== Proteome of pooled human colorectal cancer patient-derived organoids (rows 1–290 of 6399) ==

Organoids grown from human colorectal tumours keep the epithelial architecture and much of the behaviour of the cancer they came from. The study used such organoids to examine a fetal-like state that colorectal cancer cells can enter on their own or after chemotherapy or inhibition of Polycomb Repressive Complex 2 (PRC2), a chromatin repressor. This list combines organoid samples from all of the study's conditions, so it describes the average protein content of these cultures and no single treatment.

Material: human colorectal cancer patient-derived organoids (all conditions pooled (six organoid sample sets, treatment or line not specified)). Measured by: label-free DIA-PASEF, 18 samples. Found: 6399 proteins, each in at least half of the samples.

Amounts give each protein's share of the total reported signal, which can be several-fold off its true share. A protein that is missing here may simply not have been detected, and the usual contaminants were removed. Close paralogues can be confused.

Symbol	Protein	Share (%)
H2BC12/H2BC5/H2BC4/…	Histone H2B type 1-K	1.1
H2AC11/H2AC12/H2AC14/…	Histone H2A type 1	1.1
YWHAG	14-3-3 protein gamma	1
ACTB/ACTG1	Actin, cytoplasmic 1	0.87
ACTN4	Alpha-actinin-4	0.84
H3-3A	Histone H3.3	0.78
GAPDH	Glyceraldehyde-3-phosphate dehydrogenase	0.69
YWHAZ	14-3-3 protein zeta/delta	0.62
H4C1	Histone H4	0.61
HSPD1	60 kDa heat shock protein, mitochondrial	0.56
TUBA1C	Tubulin alpha-1C chain	0.53
KRT8	Keratin, type II cytoskeletal 8	0.52
H2AX	Histone H2AX	0.49
NQO1	NAD(P)H dehydrogenase [quinone] 1	0.46
KRT19	Keratin, type I cytoskeletal 19	0.44
PGK1	Phosphoglycerate kinase 1	0.44
CSTB	Cystatin-B	0.42
HSPA8	Heat shock cognate 71 kDa protein	0.41
HSP90AA1	Heat shock protein HSP 90-alpha	0.4
LDHB	L-lactate dehydrogenase B chain	0.38
HSPA1A/HSPA1B	Heat shock 70 kDa protein 1A	0.37
YWHAE	14-3-3 protein epsilon	0.36
NPM1	Nucleophosmin	0.36
ATP5F1B	ATP synthase F(1) complex subunit beta, mitochondrial	0.35
CTSD	Cathepsin D	0.35
TUBB	Tubulin beta chain	0.35
MYH9	Myosin-9	0.35
ANXA2	Annexin A2	0.34
PKM	Pyruvate kinase PKM	0.33
EEF1A1	Elongation factor 1-alpha 1	0.33
RAN	GTP-binding nuclear protein Ran	0.33
HSP90AB1	Heat shock protein HSP 90-beta	0.33
CALR	Calreticulin	0.33
MDH2	Malate dehydrogenase, mitochondrial	0.32
PTGES3	Prostaglandin E synthase 3	0.31
MYL6	Myosin light polypeptide 6	0.3
TKT	Transketolase	0.3
RPL7	Large ribosomal subunit protein uL30	0.29
P4HB	Protein disulfide-isomerase	0.29
TUBB6	Tubulin beta-6 chain	0.29
YWHAQ	14-3-3 protein theta	0.28
S100A10	Protein S100-A10	0.28
RPS15A	Small ribosomal subunit protein uS8	0.27
HSPA9	Stress-70 protein, mitochondrial	0.27
ENO1	Alpha-enolase	0.27
C1QBP	Complement component 1 Q subcomponent-binding protein, mitochondrial	0.26
RPS16	Small ribosomal subunit protein uS9	0.26
CFL1	Cofilin-1	0.26
DBI	Acyl-CoA-binding protein	0.25
AHCY	Adenosylhomocysteinase	0.25
LMNA	Prelamin-A/C	0.25
HSP90B1	Endoplasmin	0.24
EEF2	Elongation factor 2	0.24
HNRNPA2B1	Heterogeneous nuclear ribonucleoproteins A2/B1	0.23
KRT18	Keratin, type I cytoskeletal 18	0.23
PRDX6	Peroxiredoxin-6	0.23
ANXA1	Annexin A1	0.23
LDHA	L-lactate dehydrogenase A chain	0.22
PHGDH	D-3-phosphoglycerate dehydrogenase	0.22
AGR2	Anterior gradient protein 2 homolog	0.22
KRT7	Keratin, type II cytoskeletal 7	0.22
PRDX2	Peroxiredoxin-2	0.22
RPS12	Small ribosomal subunit protein eS12	0.21
PDIA3	Protein disulfide-isomerase A3	0.21
TXN	Thioredoxin	0.21
HMGB1	High mobility group protein B1	0.21
RPL4	Large ribosomal subunit protein uL4	0.21
HSPA2	Heat shock-related 70 kDa protein 2	0.21
MIF	Macrophage migration inhibitory factor	0.21
RPS10	Small ribosomal subunit protein eS10	0.2
PGK2	Phosphoglycerate kinase 2	0.2
SNRPD3	Small nuclear ribonucleoprotein Sm D3	0.2
RPS13	Small ribosomal subunit protein uS15	0.19
ANXA5	Annexin A5	0.19
SOD1	Superoxide dismutase [Cu-Zn]	0.19
NME2	Nucleoside diphosphate kinase B	0.18
LGALS4	Galectin-4	0.18
CLTC	Clathrin heavy chain 1	0.17
HNRNPA1	Heterogeneous nuclear ribonucleoprotein A1	0.17
ACTA1	Actin, alpha skeletal muscle	0.17
PRDX1	Peroxiredoxin-1	0.16
EIF5A2	Eukaryotic translation initiation factor 5A-2	0.16
VDAC1	Non-selective voltage-gated ion channel VDAC1	0.16
PTMA	Prothymosin alpha	0.16
CYCS	Cytochrome c	0.16
TAGLN2	Transgelin-2	0.16
GDI2	Rab GDP dissociation inhibitor beta	0.16
HNRNPD	Heterogeneous nuclear ribonucleoprotein D0	0.16
IDH1	Isocitrate dehydrogenase [NADP] cytoplasmic	0.15
HSPA5	Endoplasmic reticulum chaperone BiP	0.15
CCT4	T-complex protein 1 subunit delta	0.15
PPIA	Peptidyl-prolyl cis-trans isomerase A	0.15
PDIA4	Protein disulfide-isomerase A4	0.15
FLNB	Filamin-B	0.15
EEF1G	Elongation factor 1-gamma	0.15
SERPINB5	Serpin B5	0.14
GSTP1	Glutathione S-transferase P	0.14
FASN	Fatty acid synthase	0.14
ATP5MF	ATP synthase F(0) complex subunit f, mitochondrial	0.14
H3-7	Histone H3-7	0.14
RPS18	Small ribosomal subunit protein uS13	0.14
CS	Citrate synthase, mitochondrial	0.14
STIP1	Stress-induced-phosphoprotein 1	0.14
PHB2	Prohibitin-2	0.14
RPL32	Large ribosomal subunit protein eL32	0.13
LGALS3	Galectin-3	0.13
CCT6A	T-complex protein 1 subunit zeta	0.13
RPS3	Small ribosomal subunit protein uS3	0.13
COX6B1	Cytochrome c oxidase subunit 6B1	0.13
PPIB	Peptidyl-prolyl cis-trans isomerase B	0.13
PSMA6	Proteasome subunit alpha type-6	0.13
RPLP0	Large ribosomal subunit protein uL10	0.13
GPI	Glucose-6-phosphate isomerase	0.13
SYNCRIP	Heterogeneous nuclear ribonucleoprotein Q	0.12
EZR	Ezrin	0.12
HNRNPL	Heterogeneous nuclear ribonucleoprotein L	0.12
KHDRBS1	KH domain-containing, RNA-binding, signal transduction-associated protein 1	0.12
NME2P1	Putative nucleoside diphosphate kinase	0.12
S100A11	Protein S100-A11	0.12
TUBB4B	Tubulin beta-4B chain	0.12
YWHAB	14-3-3 protein beta/alpha	0.12
DHX9	ATP-dependent RNA helicase A	0.12
SERBP1	SERPINE1 mRNA-binding protein 1	0.12
DDX39A	ATP-dependent RNA helicase DDX39A	0.11
HSP90AA5P	Putative heat shock protein HSP 90-alpha A5	0.11
CANX	Calnexin	0.11
XRCC5	X-ray repair cross-complementing protein 5	0.11
CPNE1	Copine-1	0.11
PYGB	Glycogen phosphorylase, brain form	0.11
ST13P4	Putative protein FAM10A4	0.11
GANAB	Neutral alpha-glucosidase AB	0.11
HNRNPAB	Heterogeneous nuclear ribonucleoprotein A/B	0.11
AHNAK	Neuroblast differentiation-associated protein AHNAK	0.11
RPL6	Large ribosomal subunit protein eL6	0.11
XRCC6	X-ray repair cross-complementing protein 6	0.11
PDIA6	Protein disulfide-isomerase A6	0.11
HNRNPF	Heterogeneous nuclear ribonucleoprotein F	0.11
HSPE1	10 kDa heat shock protein, mitochondrial	0.1
RPS5	Small ribosomal subunit protein uS7	0.1
RPL21	Large ribosomal subunit protein eL21	0.1
CLTCL1	Clathrin heavy chain 2	0.1
SLC25A5	ADP/ATP translocase 2	0.099
RPL17	Large ribosomal subunit protein uL22	0.098
PRKCSH	Glucosidase 2 subunit beta	0.098
UBE2L3	Ubiquitin-conjugating enzyme E2 L3	0.097
RPS29	Small ribosomal subunit protein uS14	0.097
HNRNPU	Heterogeneous nuclear ribonucleoprotein U	0.096
RAB1B	Ras-related protein Rab-1B	0.096
RPL5	Large ribosomal subunit protein uL18	0.095
G6PD	Glucose-6-phosphate 1-dehydrogenase	0.095
RPS20	Small ribosomal subunit protein uS10	0.095
RPL36	Large ribosomal subunit protein eL36	0.095
ATP5F1A	ATP synthase F(1) complex subunit alpha, mitochondrial	0.094
HMGA1	High mobility group protein HMG-I/HMG-Y	0.094
PEBP1	Phosphatidylethanolamine-binding protein 1	0.094
MYL12B	Myosin regulatory light chain 12B	0.094
RPL18	Large ribosomal subunit protein eL18	0.093
PFN1	Profilin-1	0.093
RPS3A	Small ribosomal subunit protein eS1	0.092
RPL3	Large ribosomal subunit protein uL3	0.092
CLIC1	Chloride intracellular channel protein 1	0.091
UQCRH	Cytochrome b-c1 complex subunit 6, mitochondrial	0.091
FDFT1	Squalene synthase	0.091
SPTAN1	Spectrin alpha chain, non-erythrocytic 1	0.091
RPL8	Large ribosomal subunit protein uL2	0.09
COMT	Catechol O-methyltransferase	0.09
PGD	6-phosphogluconate dehydrogenase, decarboxylating	0.09
PRDX3	Thioredoxin-dependent peroxide reductase, mitochondrial	0.09
RAB10	Ras-related protein Rab-10	0.089
HSPH1	Heat shock protein 105 kDa	0.089
TUFM	Elongation factor Tu, mitochondrial	0.089
CCT8	T-complex protein 1 subunit theta	0.089
S100P	Protein S100-P	0.088
SHMT2	Serine hydroxymethyltransferase, mitochondrial	0.087
PRDX5	Peroxiredoxin-5, mitochondrial	0.085
RPS2	Small ribosomal subunit protein uS5	0.085
SPTBN1	Spectrin beta chain, non-erythrocytic 1	0.085
HNRNPK	Heterogeneous nuclear ribonucleoprotein K	0.084
SERPINH1	Serpin H1	0.084
UBA1	Ubiquitin-like modifier-activating enzyme 1	0.084
TUBB3	Tubulin beta-3 chain	0.084
SNRPD2	Small nuclear ribonucleoprotein Sm D2	0.083
ATP5PO	ATP synthase peripheral stalk subunit OSCP, mitochondrial	0.083
DDX3X	ATP-dependent RNA helicase DDX3X	0.083
DLD	Dihydrolipoyl dehydrogenase, mitochondrial	0.082
SNRPB/SNRPN	Small nuclear ribonucleoprotein-associated proteins B and B'	0.082
SERPINB1	Leukocyte elastase inhibitor	0.082
SNRPE	Small nuclear ribonucleoprotein E	0.082
COX4I1	Cytochrome c oxidase subunit 4 isoform 1, mitochondrial	0.081
VCP	Transitional endoplasmic reticulum ATPase	0.08
RPL10A	Large ribosomal subunit protein uL1	0.08
DYNLL1	Dynein light chain 1, cytoplasmic	0.08
CCT2	T-complex protein 1 subunit beta	0.078
IDH2	Isocitrate dehydrogenase [NADP], mitochondrial	0.077
HSD17B12	Very-long-chain 3-oxoacyl-CoA reductase	0.077
RPN1	Dolichyl-diphosphooligosaccharide--protein glycosyltransferase subunit 1	0.077
NDUFAB1	Acyl carrier protein, mitochondrial	0.076
RPS4X	Small ribosomal subunit protein eS4, X isoform	0.076
CCT3	T-complex protein 1 subunit gamma	0.075
HMGB2	High mobility group protein B2	0.075
RPLP2	Large ribosomal subunit protein P2	0.075
RPS9	Small ribosomal subunit protein uS4	0.075
ECHS1	Enoyl-CoA hydratase, mitochondrial	0.075
JUP	Junction plakoglobin	0.075
ANXA3	Annexin A3	0.075
HNRNPM	Heterogeneous nuclear ribonucleoprotein M	0.074
PSME2	Proteasome activator complex subunit 2	0.073
ACTN1	Alpha-actinin-1	0.073
HSPA6	Heat shock 70 kDa protein 6	0.073
IMMT	MICOS complex subunit MIC60	0.073
PPA1	Inorganic pyrophosphatase	0.07
EIF6	Eukaryotic translation initiation factor 6	0.07
CYC1	Cytochrome c1, heme protein, mitochondrial	0.07
H1-4	Histone H1.4	0.07
NUDT5	ADP-sugar pyrophosphatase	0.069
AHSA1	Activator of 90 kDa heat shock protein ATPase homolog 1	0.069
TPI1	Triosephosphate isomerase	0.068
EIF5A	Eukaryotic translation initiation factor 5A-1	0.068
H2AZ2	Histone H2A.V	0.068
NACA	Nascent polypeptide-associated complex subunit alpha, muscle-specific form	0.068
HNRNPH1	Heterogeneous nuclear ribonucleoprotein H	0.068
RPL15	Large ribosomal subunit protein eL15	0.068
RPN2	Dolichyl-diphosphooligosaccharide--protein glycosyltransferase subunit 2	0.068
TINAGL1	Tubulointerstitial nephritis antigen-like	0.067
SNRPC	U1 small nuclear ribonucleoprotein C	0.067
NAP1L1	Nucleosome assembly protein 1-like 1	0.067
UBA52	Ubiquitin-ribosomal protein eL40 fusion protein	0.066
ILF3	Interleukin enhancer-binding factor 3	0.066
RCN1	Reticulocalbin-1	0.066
RPL7A	Large ribosomal subunit protein eL8	0.065
HNRNPA3	Heterogeneous nuclear ribonucleoprotein A3	0.065
ANXA4	Annexin A4	0.065
ECH1	Delta(3,5)-Delta(2,4)-dienoyl-CoA isomerase, mitochondrial	0.065
RUVBL1	RuvB-like 1	0.064
RPL23A	Large ribosomal subunit protein uL23	0.064
GDI1	Rab GDP dissociation inhibitor alpha	0.064
PA2G4	Proliferation-associated protein 2G4	0.064
SSB	Lupus La protein	0.064
DPYSL2	Dihydropyrimidinase-related protein 2	0.064
SLC1A5	Neutral amino acid transporter B(0)	0.064
ERP29	Endoplasmic reticulum resident protein 29	0.063
CYFIP2	Cytoplasmic FMR1-interacting protein 2	0.063
SNRPD1	Small nuclear ribonucleoprotein Sm D1	0.063
TJP1	Tight junction protein 1	0.063
LAMA5	Laminin subunit alpha-5	0.063
PLEC	Plectin	0.063
PSMC5	26S proteasome regulatory subunit 8	0.063
HSPA1L	Heat shock 70 kDa protein 1-like	0.061
FKBP3	Peptidyl-prolyl cis-trans isomerase FKBP3	0.061
NUTF2	Nuclear transport factor 2	0.061
EEF1B2	Elongation factor 1-beta	0.061
HPRT1	Hypoxanthine-guanine phosphoribosyltransferase	0.061
GRHPR	Glyoxylate reductase/hydroxypyruvate reductase	0.061
FABP5	Fatty acid-binding protein 5	0.061
TPT1	Translationally-controlled tumor protein	0.061
TMED2	Transmembrane emp24 domain-containing protein 2	0.061
PDCD6	Programmed cell death protein 6	0.061
EIF4A3	Eukaryotic initiation factor 4A-III	0.06
RTN4	Reticulon-4	0.06
PPP2R1A	Serine/threonine-protein phosphatase 2A 65 kDa regulatory subunit A alpha isoform	0.06
UQCRC2	Cytochrome b-c1 complex subunit 2, mitochondrial	0.059
RPL12	Large ribosomal subunit protein uL11	0.058
PAFAH1B2	Platelet-activating factor acetylhydrolase IB subunit alpha2	0.058
FH	Fumarate hydratase, mitochondrial	0.058
CYP20A1	Cytochrome P450 20A1	0.058
PABPC1	Polyadenylate-binding protein 1	0.058
HSPG2	Basement membrane-specific heparan sulfate proteoglycan core protein	0.058
MDH1	Malate dehydrogenase, cytoplasmic	0.057
EEF1D	Elongation factor 1-delta	0.057
RPL27	Large ribosomal subunit protein eL27	0.057
STT3B	Dolichyl-diphosphooligosaccharide--protein glycosyltransferase subunit STT3B	0.057
GLO1	Lactoylglutathione lyase	0.057
ATIC	Bifunctional purine biosynthesis protein ATIC	0.057
LRPPRC	Leucine-rich PPR motif-containing protein, mitochondrial	0.057
PSMA2	Proteasome subunit alpha type-2	0.056
DDT	D-dopachrome decarboxylase	0.056
ACLY	ATP-citrate synthase	0.056
GSTO1	Glutathione S-transferase omega-1	0.056
PTBP1	Polypyrimidine tract-binding protein 1	0.056
ERO1A	ERO1-like protein alpha	0.056
EIF4A1	Eukaryotic initiation factor 4A-I	0.056
VCL	Vinculin	0.056
ACAT1	Acetyl-CoA acetyltransferase, mitochondrial	0.056
PSMD7	26S proteasome non-ATPase regulatory subunit 7	0.055
CDC42	Cell division control protein 42 homolog	0.055
RPS24	Small ribosomal subunit protein eS24	0.055
RPSA	Small ribosomal subunit protein uS2	0.055
H2AC21	Histone H2A type 2-B	0.055
ELAVL1	ELAV-like protein 1	0.055
ITGA6	Integrin alpha-6	0.055

Keratins 8 and 19, the intermediate filaments of simple epithelia, rank near the top, as expected for intestinal tumour cells. Glycolytic enzymes such as GAPDH, PGK1, PKM and ENO1, along with the detoxifying enzyme NQO1, are also among the most abundant proteins. Values are each protein's share of the total measured signal, not absolute amounts. The 18 replicates come from six organoid sample sets and so are not 18 independent tumours. Because conditions were pooled, the ranking can hide proteins that are high in only one treatment.